Ricin B-type lectin domain-containing protein (C25H3.11), Caenorhabditis elegans

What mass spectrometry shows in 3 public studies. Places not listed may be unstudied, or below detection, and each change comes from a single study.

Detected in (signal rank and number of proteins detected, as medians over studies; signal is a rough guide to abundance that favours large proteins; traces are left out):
- whole animal; no. 2300 of 6000 (1 study)

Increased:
- added Hsp16.2 vs no added chaperone — insoluble fraction of lysate from non-synchronized hsp-17 deletion Caenorhabditis elegans heated at 37 °C — quantified only in plus Hsp16.2 (n=4)
- adult day 12 vs adult day 2, both control RNAi — whole adult Caenorhabditis elegans worms fed E. coli HT115 — 2-fold (n=5)